== Rattus norvegicus Cwc22, Pre-mRNA-splicing factor CWC22 homolog ==

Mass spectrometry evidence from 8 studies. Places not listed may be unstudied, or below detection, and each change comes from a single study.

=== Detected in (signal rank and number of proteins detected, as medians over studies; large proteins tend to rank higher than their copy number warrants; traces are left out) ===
  R28 cells — rank 1700 of 4200 (1 study)
  heart primordium — rank 2500 of 7200 (1 study)
  NR8383 cells — rank 2700 of 6000 (1 study)
  primitive heart tube — rank 3200 of 7100 (1 study)
  Sertoli cells — rank 2800 of 4400 (1 study)
  INS-1E cells — rank 4400 of 10000 (1 study)
  bone marrow mesenchymal stromal cells — rank 4800 of 7300 (1 study)

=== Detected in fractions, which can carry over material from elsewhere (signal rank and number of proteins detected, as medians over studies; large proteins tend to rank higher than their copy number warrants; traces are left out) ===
  INS-1E cells, nucleus — rank 1300 of 9300 (1 study)

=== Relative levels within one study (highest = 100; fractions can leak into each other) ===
  fractions of INS-1E cells: nucleus 100, whole 12, membranes 9

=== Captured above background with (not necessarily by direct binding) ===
  streptavidin pull-downs of biotinylated proteins from neonatal rat ventricular cardiomyocytes expressing BioID2; Cypher-BioID2 pull-down vs BioID2 alone: 5.1x (n=3)

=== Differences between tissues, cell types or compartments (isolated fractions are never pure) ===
  Rattus norvegicus INS-1E cells; membrane fraction vs total lysate: 1.5x lower (n=3)
  Rattus norvegicus INS-1E cells; nucleus vs total lysate: 7.9x higher (n=3)

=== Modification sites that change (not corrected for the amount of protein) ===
  S20 and/or S21 phosphorylation (D3ZEL0): differentiated rat L6 myotubes; aripiprazole vs untreated: 2.7x lower (n=4)